YJ005 – Uncharacterized protein FLJ45252, Homo sapiens [Q6ZSR9]

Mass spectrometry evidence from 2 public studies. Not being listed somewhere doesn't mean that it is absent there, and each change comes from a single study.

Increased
  EBV infection (2 days) vs uninfected, in primary B cells isolated from human peripheral blood and cultured: 2-fold (n=3)
  EBV infection (4 days) vs uninfected, in primary B cells isolated from human peripheral blood and cultured: 3-fold (n=3)
  EBV infection (7 days) vs uninfected, in primary B cells isolated from human peripheral blood and cultured: 5.1-fold (n=3)
  EBV infection (14 days) vs uninfected, in primary B cells isolated from human peripheral blood and cultured: 9.1-fold (n=3)
  EBV infection (28 days) vs uninfected, in primary B cells isolated from human peripheral blood and cultured: 8.4-fold (n=3)
  TGFb1 (20 ng/ml, 5 h) vs untreated, both with control siRNA, in conditioned medium of immortalized Duchenne muscular dystrophy human myotubes: 5.4-fold (n=3)